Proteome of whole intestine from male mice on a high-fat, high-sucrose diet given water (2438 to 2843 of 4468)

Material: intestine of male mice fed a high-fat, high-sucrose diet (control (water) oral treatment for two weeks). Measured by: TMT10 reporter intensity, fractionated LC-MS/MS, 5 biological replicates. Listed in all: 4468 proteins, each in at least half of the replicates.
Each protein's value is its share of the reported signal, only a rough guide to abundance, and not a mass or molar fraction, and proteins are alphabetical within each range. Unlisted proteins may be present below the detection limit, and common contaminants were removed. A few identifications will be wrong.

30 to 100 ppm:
Aak1 (AP2-associated protein kinase 1); Abcb10 (ATP-binding cassette sub-family B member 10, mitochondrial); Abcc3 (ATP-binding cassette sub-family C member 3); Abcg2 (ATP-binding cassette sub-family G member 2); Abhd2 (Monoacylglycerol lipase ABHD2); Acadsb (Short/branched chain-specific acyl-CoA dehydrogenase, mitochondrial); Acbd6 (Acyl-CoA-binding domain-containing protein 6); Acot12 (Acetyl-coenzyme A thioesterase); Acot2 (Acyl-coenzyme A thioesterase 2, mitochondrial); Acot9 (Acyl-coenzyme A thioesterase 9, mitochondrial); Actn3 (Alpha-actinin-3); Adprh (ADP-ribosylhydrolase ARH1); Ahctf1 (Protein ELYS).
Aip (AH receptor-interacting protein); Alyref (THO complex subunit 4); Ankmy2 (Ankyrin repeat and MYND domain-containing protein 2); Anks1 (Ankyrin repeat and SAM domain containing 1); Ano6 (Anoctamin-6); Apoh (Beta-2-glycoprotein 1); Arhgap18 (Rho GTPase-activating protein 18); Arhgap27 (Rho GTPase-activating protein 27); Arhgef6 (Rho guanine nucleotide exchange factor 6); Arl6ip1 (ADP-ribosylation factor-like protein 6-interacting protein 1); Armh3 (Armadillo-like helical domain-containing protein 3); Aspa (Aspartoacylase); Ate1 (Arginyl-tRNA--protein transferase 1).
Atp2a1 (Sarcoplasmic/endoplasmic reticulum calcium ATPase 1); Atp2b4 (Plasma membrane calcium-transporting ATPase 4); Atp5j2 (ATP synthase membrane subunit f); Atrx (Transcriptional regulator ATRX); B3gnt3 (N-acetyllactosaminide beta-1,3-N-acetylglucosaminyltransferase 3); Baiap2l2 (BAR/IMD domain-containing adapter protein 2-like 2); Bbox1 (Gamma-butyrobetaine dioxygenase); Bcam (Basal cell adhesion molecule); Bcas1 (Breast carcinoma-amplified sequence 1 homolog); Bcat2 (Branched-chain-amino-acid aminotransferase); Bco2 (Carotenoid-cleaving dioxygenase, mitochondrial); Bola2 (BolA-like protein 2); Btnl6 (Butyrophilin-like 6).
Bud31 (Protein BUD31 homolog); Bysl (Bystin); Ca4 (Carbonic anhydrase 4); Cab39l (Calcium-binding protein 39-like); Camk2d (Calcium/calmodulin-dependent protein kinase); Carm1 (Histone-arginine methyltransferase CARM1); Casq1 (Calsequestrin-1); Cavin3 (Caveolae-associated protein 3); Cbfb (Core-binding factor subunit beta); Cbr3 (Carbonyl reductase [NADPH] 3); Cbx5 (Chromobox protein homolog 5); Ccdc12 (Coiled-coil domain-containing protein 12); Ccdc127 (Coiled-coil domain-containing protein 127).
Cd151 (CD151 antigen); Cd38 (ADP-ribosyl cyclase/cyclic ADP-ribose hydrolase 1); Cdc42ep4 (Cdc42 effector protein 4); Cela3b (Chymotrypsin-like elastase family member 3B); Cfh (Complement factor H); Chm (Rab proteins geranylgeranyltransferase component A 1); Chmp2b (Charged multivesicular body protein 2b); Chmp3 (Charged multivesicular body protein 3); Chmp4c (Charged multivesicular body protein 4c); Chmp6 (Charged multivesicular body protein 6); Chp2 (Calcineurin B homologous protein 2); Cisd1 (CDGSH iron-sulfur domain-containing protein 1); Ckmt2 (Creatine kinase S-type, mitochondrial).
Clptm1 (Putative lipid scramblase CLPTM1); Cmtm4 (CKLF-like MARVEL transmembrane domain-containing protein 4); Cmtr1 (Cap-specific mRNA (nucleoside-2'-O-)-methyltransferase 1); Cnot3 (CCR4-NOT transcription complex subunit 3); Cog7 (Conserved oligomeric Golgi complex subunit 7); Col14a1 (Collagen alpha-1(XIV) chain); Col15a1 (Collagen alpha-1(XV) chain); Col5a1 (Collagen alpha-1(V) chain); Copg2 (Coatomer subunit gamma-2); Coq3 (Ubiquinone biosynthesis O-methyltransferase, mitochondrial); Cox7a2l (Cytochrome c oxidase subunit 7A2-like, mitochondrial); Cpe (Carboxypeptidase E); Cul5 (Cullin-5).
Cyb5r1 (Cytochrome-b5 reductase); Cyp3a25 (Cytochrome P450 3A25); Cyrib (CYFIP-related Rac1 interactor B); Czib (CXXC motif containing zinc binding protein); D17h6s53e (Uncharacterized protein C6orf47 homolog); Dab1 (Disabled homolog 1); Dap3 (28S ribosomal protein S29, mitochondrial); Dars2 (Aspartate--tRNA ligase, mitochondrial); Dazap1 (DAZ-associated protein 1); Ddrgk1 (DDRGK domain-containing protein 1); Ddx23 (RNA helicase); Ddx27 (Probable ATP-dependent RNA helicase DDX27); Dffa (DNA fragmentation factor subunit alpha).
Dhx30 (RNA helicase); Dmd (Dystrophin); Dnajb6 (DnaJ homolog subfamily B member 6); Dnajc1 (DnaJ homolog subfamily C member 1); Dnajc19 (Mitochondrial import inner membrane translocase subunit TIM14); Dnajc9 (DnaJ homolog subfamily C member 9); Dohh (Deoxyhypusine hydroxylase); Dpp7 (Dipeptidyl peptidase 2); Dpp9 (Dipeptidyl peptidase 9); Dynlt1a (Dynein light chain Tctex-type 1A); Ece1 (Endothelin-converting enzyme 1); Ehbp1l1 (EH domain-binding protein 1-like protein 1); Eif3d (Eukaryotic translation initiation factor 3 subunit D).
Eif3f (Eukaryotic translation initiation factor 3 subunit F); Eif4ebp1 (Eukaryotic translation initiation factor 4E-binding protein 1); Elmo1 (Engulfment and cell motility protein 1); Elp1 (Elongator complex protein 1); Emc8 (ER membrane protein complex subunit 8); Ermp1 (Endoplasmic reticulum metallopeptidase 1); Esam (Endothelial cell-selective adhesion molecule); Esyt2 (Extended synaptotagmin-2); Ethe1 (Persulfide dioxygenase ETHE1, mitochondrial); Ewsr1 (RNA-binding protein EWS); Exoc1 (Exocyst complex component 1); Fam107b (Protein FAM107B); Fam20b (Glycosaminoglycan xylosylkinase).
Fdxr (NADPH:adrenodoxin oxidoreductase, mitochondrial); Fech (Ferrochelatase, mitochondrial); Fgd4 (FYVE, RhoGEF and PH domain-containing protein 4); Fgfr1op2 (FGFR1 oncogene partner 2 homolog); Fhip2a (FHF complex subunit HOOK interacting protein 2A); Fip1l1 (Pre-mRNA 3'-end-processing factor FIP1); Fkbp11 (Peptidyl-prolyl cis-trans isomerase FKBP11); Foxk1 (Forkhead box protein K1); Foxo3 (Forkhead box protein O3); Fscn1 (Fascin); Fuom (Fucose mutarotase); Fxr2 (Fragile X mental retardation syndrome-related protein 2); Fyb1 (FYN-binding protein 1).
G6pc1 (Glucose-6-phosphatase catalytic subunit 1); Galk2 (N-acetylgalactosamine kinase); Galnt2 (Polypeptide N-acetylgalactosaminyltransferase 2); Gatm (Glycine amidinotransferase, mitochondrial); Gbe1 (1,4-alpha-glucan-branching enzyme); Gbp3 (Guanylate-binding protein 3); Get3 (ATPase GET3); Gmpr2 (GMP reductase 2); Gnaq (Guanine nucleotide-binding protein G(q) subunit alpha); Gne (Bifunctional UDP-N-acetylglucosamine 2-epimerase/N-acetylmannosamine kinase); Gp2 (Pancreatic secretory granule membrane major glycoprotein GP2); Grb7 (Growth factor receptor-bound protein 7); Gtf2b (Transcription initiation factor IIB).
Guk1 (Guanylate kinase); Gvin1 (Interferon-induced very large GTPase 1); Gzmb (Granzyme B(G,H)); H2-Ab1 (H-2 class II histocompatibility antigen, A beta chain); H2ac21 (Histone H2A type 2-B); Hacd2 (Very-long-chain (3R)-3-hydroxyacyl-CoA dehydratase 2); Hacl1 (2-hydroxyacyl-CoA lyase 1); Hars2 (Histidine--tRNA ligase, mitochondrial); Hbs1l (HBS1-like protein); Hibadh (3-hydroxyisobutyrate dehydrogenase, mitochondrial); Hnrnph3 (Heterogeneous nuclear ribonucleoprotein H3); Hycc2 (Hyccin 2); Ifi204 (Interferon-activable protein 204).
Ifit1 (Antiviral innate immune response effector IFIT1); Igfbp7 (Insulin-like growth factor-binding protein 7); Ighv1-47 (Immunoglobulin heavy variable 1-47); Ighv7-3 (Immunoglobulin heavy variable 7-3); Il16 (Pro-interleukin-16); Inpp1 (Inositol polyphosphate 1-phosphatase); Inppl1 (Phosphatidylinositol-3,4,5-trisphosphate 5-phosphatase); Ipo5 (Importin-5); Irak4 (Interleukin-1 receptor-associated kinase 4); Irgm1 (Immunity-related GTPase family M protein 1); Itga2 (Integrin alpha-2); Itgb5 (Integrin beta); Itih2 (Inter-alpha-trypsin inhibitor heavy chain H2).
Jchain (Immunoglobulin J chain); Kgd4 (Alpha-ketoglutarate dehydrogenase component 4); Kif21a (Kinesin-like protein KIF21A); Klkb1 (Plasma kallikrein); Kpna1 (Importin subunit alpha-5); Kyat3 (Kynurenine--oxoglutarate transaminase 3); Lactb (Serine beta-lactamase-like protein LACTB, mitochondrial); Lage3 (EKC/KEOPS complex subunit Lage3); Lama2 (Laminin subunit alpha-2); Lancl1 (Glutathione S-transferase LANCL1); Lars2 (Probable leucine--tRNA ligase, mitochondrial); Lgals3bp (Galectin-3-binding protein); Limd1 (LIM domain-containing protein 1).
Lipe (Hormone-sensitive lipase); Lmcd1 (LIM and cysteine-rich domains protein 1); Lnpep (Leucyl-cystinyl aminopeptidase); Lonp2 (Lon protease homolog 2, peroxisomal); Lrrfip2 (Leucine-rich repeat flightless-interacting protein 2); Lsm12 (Protein LSM12); Lsm14a (Protein LSM14 homolog A); Lsm4 (U6 snRNA-associated Sm-like protein LSm4); Lsm8 (U6 snRNA-associated Sm-like protein LSm8); Lsp1 (Lymphocyte-specific protein 1); Ly75 (Lymphocyte antigen 75); Lyrm4 (LYR motif-containing protein 4); Marcksl1 (MARCKS-related protein).
Mark2 (Non-specific serine/threonine protein kinase); Mbnl2 (Muscleblind-like protein 2); Mgat4a (Alpha-1,3-mannosyl-glycoprotein 4-beta-N-acetylglucosaminyltransferase A); Mix23 (Protein MIX23); Mpp7 (MAGUK p55 subfamily member 7); Mprip (Myosin phosphatase Rho-interacting protein); Mpst (3-mercaptopyruvate sulfurtransferase); Mrpl14 (Large ribosomal subunit protein uL14m); Mrpl16 (Large ribosomal subunit protein uL16m); Mrpl24 (Large ribosomal subunit protein uL24m); Mrpl27 (Large ribosomal subunit protein bL27m); Mrpl44 (Large ribosomal subunit protein mL44); Mrpl9 (Large ribosomal subunit protein bL9m).
Mrps11 (Small ribosomal subunit protein uS11m); Mrps15 (Small ribosomal subunit protein uS15m); Mrps18a (Large ribosomal subunit protein mL66); Mrps2 (Small ribosomal subunit protein uS2m); Mrps26 (Small ribosomal subunit protein mS26); Mrps33 (Small ribosomal subunit protein mS33); Msi2 (RNA-binding protein Musashi homolog 2); Mta1 (Metastasis-associated protein MTA1); Mtatp8 (ATP synthase F(0) complex subunit 8); Mtif2 (Translation initiation factor IF-2, mitochondrial); Mtx2 (Metaxin-2); Mybpc1 (Myosin-binding protein C, slow-type); Myh3 (Myosin-3).
Mzb1 (Marginal zone B- and B1-cell-specific protein); Naa25 (N-alpha-acetyltransferase 25, NatB auxiliary subunit); Naa50 (N-alpha-acetyltransferase 50); Nadsyn1 (Glutamine-dependent NAD(+) synthetase); Nat2 (Arylamine N-acetyltransferase 2); Nat8 (N-acetyltransferase 8); Nbas (Neuroblastoma-amplified sequence); Ncapd2 (Condensin complex subunit 1); Ncbp3 (Nuclear cap-binding protein subunit 3); Ncln (BOS complex subunit NCLN); Ncoa5 (Nuclear receptor coactivator 5); Ndrg1 (Protein NDRG1); Ndufb7 (NADH dehydrogenase [ubiquinone] 1 beta subcomplex subunit 7).
Ndufb8 (NADH dehydrogenase [ubiquinone] 1 beta subcomplex subunit 8, mitochondrial); Ndufs8 (NADH dehydrogenase [ubiquinone] iron-sulfur protein 8, mitochondrial); Nek3 (Serine/threonine-protein kinase Nek3); Nek9 (Serine/threonine-protein kinase Nek9); Nelfb (Negative elongation factor B); Nfu1 (NFU1 iron-sulfur cluster scaffold homolog, mitochondrial); Nhlrc2 (NHL repeat-containing protein 2); Nipbl (Nipped-B-like protein); Nme1 (Nucleoside diphosphate kinase A); Nploc4 (Nuclear protein localization protein 4 homolog); Nrdc (Nardilysin); Ntan1 (Protein N-terminal asparagine amidohydrolase); Nudcd2 (NudC domain-containing protein 2).
Nudcd3 (NudC domain-containing protein 3); Nup210 (Nuclear pore membrane glycoprotein 210); Nxf1 (Nuclear RNA export factor 1); Oas3 (2'-5'-oligoadenylate synthase 3); Oasl1 (2'-5'-oligoadenylate synthase-like protein 1); Odr4 (Protein odr-4 homolog); Orm1 (Alpha-1-acid glycoprotein 1); Os9 (Protein OS-9); Osbpl6 (Oxysterol-binding protein); Ostf1 (Osteoclast-stimulating factor 1); Paf1 (RNA polymerase II-associated factor 1 homolog); Pafah1b2 (Platelet-activating factor acetylhydrolase IB subunit beta); Pam16 (Mitochondrial import inner membrane translocase subunit TIM16).
Pank2 (Pantothenate kinase 2, mitochondrial); Pbrm1 (Protein polybromo-1); Pcdh1 (Protocadherin 1); Pctp (Phosphatidylcholine transfer protein); Pdcd10 (Programmed cell death protein 10); Pdp2 ([Pyruvate dehydrogenase [acetyl-transferring]]-phosphatase 2, mitochondrial); Pdzd11 (PDZ domain-containing protein 11); Pfkfb2 (6-phosphofructo-2-kinase); Pggt1b (Geranylgeranyl transferase type-1 subunit beta); Phactr4 (Phosphatase and actin regulator 4); Phyh (Phytanoyl-CoA dioxygenase, peroxisomal); Pin1 (Peptidyl-prolyl cis-trans isomerase NIMA-interacting 1); Pip4k2a (Phosphatidylinositol 5-phosphate 4-kinase type-2 alpha).
Pla2g4a (Phospholipase A2); Plbd1 (Phospholipase B-like); Plcd1 (Phosphoinositide phospholipase C); Pld1 (Phospholipase); Pld3 (5'-3' exonuclease PLD3); Plrg1 (Pleiotropic regulator 1); Pls3 (Plastin-3); Plvap (Plasmalemma vesicle-associated protein); Pnkd (Probable hydrolase PNKD); Pnkp (Bifunctional polynucleotide phosphatase/kinase); Pnpo (Pyridoxine-5'-phosphate oxidase); Pold1 (DNA polymerase delta catalytic subunit); Polr2e (DNA-directed RNA polymerases I, II, and III subunit RPABC1).
Polrmt (DNA-directed RNA polymerase, mitochondrial); Pon2 (Serum paraoxonase/arylesterase 2); Postn (Periostin); Ppat (Amidophosphoribosyltransferase); Ppme1 (Protein phosphatase methylesterase 1); Ppox (Protoporphyrinogen oxidase); Ppp1cb (Serine/threonine-protein phosphatase PP1-beta catalytic subunit); Prkag1 (5'-AMP-activated protein kinase subunit gamma-1); Prmt1 (Protein arginine N-methyltransferase 1); Prmt5 (Protein arginine N-methyltransferase 5); Psmb3 (Proteasome subunit beta type-3); Psmb9 (Proteasome subunit beta); Psph (Phosphoserine phosphatase).
Pter (N-acetyltaurine hydrolase); Ptpmt1 (Phosphatidylglycerophosphatase and protein-tyrosine phosphatase 1); Ptprc (Receptor-type tyrosine-protein phosphatase C); Qtrt1 (Queuine tRNA-ribosyltransferase catalytic subunit 1); Rab35 (Ras-related protein Rab-35); Rab3gap2 (Rab3 GTPase-activating protein non-catalytic subunit); Rabac1 (Prenylated Rab acceptor protein 1); Rabl6 (Rab-like protein 6); Rbbp4 (Histone-binding protein RBBP4); Rbm10 (RNA-binding protein 10); Rdh13 (Retinol dehydrogenase 13); Rdh14 (Retinol dehydrogenase 14); Rfc2 (Replication factor C subunit 2).
Rfc4 (Replication factor C subunit 4); Rheb (GTP-binding protein Rheb); Rhpn2 (Rhophilin-2); Rpp30 (Ribonuclease P protein subunit p30); Rptor (Regulatory-associated protein of mTOR); Rufy1 (RUN and FYVE domain-containing protein 1); S100g (Protein S100-G); Safb2 (Scaffold attachment factor B2); Sars2 (Serine--tRNA ligase, mitochondrial); Sc5d (Lathosterol oxidase); Sco2 (Protein SCO2 homolog, mitochondrial); Sdf4 (45 kDa calcium-binding protein); Sec24a (Protein transport protein Sec24A).
Sec24b (Sec24-related gene family, member B (S. cerevisiae)); Sec63 (Translocation protein SEC63 homolog); Seh1l (Nucleoporin SEH1); Sema4b (Semaphorin-4B); Septin6 (Septin-6); Serpina1b (Alpha-1-antitrypsin 1-2); Sf3b5 (Splicing factor 3B subunit 5); Sf3b6 (Splicing factor 3B subunit 6); Sfr1 (Swi5-dependent recombination DNA repair protein 1 homolog); Sin3a (Paired amphipathic helix protein Sin3a); Sipa1l3 (Signal-induced proliferation-associated 1-like protein 3); Slc13a1 (Solute carrier family 13 member 1); Slc39a7 (Zinc transporter SLC39A7).
Slc43a2 (Large neutral amino acids transporter small subunit 4); Slirp (SRA stem-loop-interacting RNA-binding protein, mitochondrial); Smad2 (Mothers against decapentaplegic homolog); Smpd3 (Sphingomyelin phosphodiesterase 3); Sms (Spermine synthase); Sntg2 (Gamma-2-syntrophin); Snx18 (Sorting nexin); Soat2 (Sterol O-acyltransferase 2); Spag9 (C-Jun-amino-terminal kinase-interacting protein 4); Spink1 (Serine protease inhibitor Kazal-type 1); Srpra (Signal recognition particle receptor subunit alpha); Srprb (Signal recognition particle receptor subunit beta); Stam2 (Signal transducing adapter molecule 2).
Stat5a (Signal transducer and activator of transcription); Stim2 (Stromal interaction molecule 2); Stk10 (Serine/threonine-protein kinase 10); Stk39 (STE20/SPS1-related proline-alanine-rich protein kinase); Stx17 (Syntaxin-17); Surf6 (Surfeit locus protein 6); Tap2 (Antigen peptide transporter 2); Tbcc (Tubulin-specific chaperone C); Tbl3 (Transducin beta-like protein 3); Thnsl2 (Threonine synthase-like 2); Thumpd1 (THUMP domain-containing protein 1); Timm13 (Mitochondrial import inner membrane translocase subunit Tim13); Timm8b (Mitochondrial import inner membrane translocase subunit Tim8 B).
Tm9sf2 (Transmembrane 9 superfamily member 2); Tmcc1 (Transmembrane and coiled-coil domains protein 1); Tmt1b (Thiol S-methyltransferase TMT1B); Tnik (Traf2 and NCK-interacting protein kinase); Tom1 (Target of Myb protein 1); Tpmt (Thiopurine S-methyltransferase); Trappc2l (Trafficking protein particle complex subunit 2-like protein); Trappc4 (Trafficking protein particle complex subunit 4); Trim12c (Tripartite motif-containing 12C); Trim14 (Tripartite motif-containing protein 14); Trim26 (Tripartite motif-containing protein 26); Tsnax (Translin-associated protein X); Tssc4 (U5 small nuclear ribonucleoprotein TSSC4).
Ttc1 (Tetratricopeptide repeat protein 1); Ube2z (Ubiquitin-conjugating enzyme E2 Z); Ubl4a (Ubiquitin-like protein 4A); Ublcp1 (Ubiquitin-like domain-containing CTD phosphatase 1); Ubqln1 (Ubiquilin-1); Ubr3 (E3 ubiquitin-protein ligase UBR3); Uchl3 (Ubiquitin carboxyl-terminal hydrolase isozyme L3); Ufc1 (Ubiquitin-fold modifier-conjugating enzyme 1); Uprt (Uracil phosphoribosyltransferase homolog); Uqcc2 (Mitochondrial nucleoid factor 1); Urod (Uroporphyrinogen decarboxylase); Usp15 (Ubiquitin carboxyl-terminal hydrolase 15); Usp24 (Ubiquitinyl hydrolase 1).
Usp4 (Ubiquitin carboxyl-terminal hydrolase); Vamp8 (Vesicle-associated membrane protein 8); Vars2 (Valine--tRNA ligase, mitochondrial); Vdr (Vitamin D3 receptor); Wdr33 (pre-mRNA 3' end processing protein WDR33); Wdr37 (WD repeat-containing protein 37); Wdr43 (WD repeat-containing protein 43); Xab2 (Pre-mRNA-splicing factor SYF1); Xrcc1 (DNA repair protein XRCC1); Ythdf2 (YTH domain-containing family protein 2); Zbtb7b (Zinc finger and BTB domain-containing protein 7B); Zbtb8os (Protein archease); Zfpm1 (Zinc finger protein ZFPM1).
Zmpste24 (CAAX prenyl protease 1 homolog); Znf598 (E3 ubiquitin-protein ligase ZNF598); Zw10 (Centromere/kinetochore protein zw10 homolog).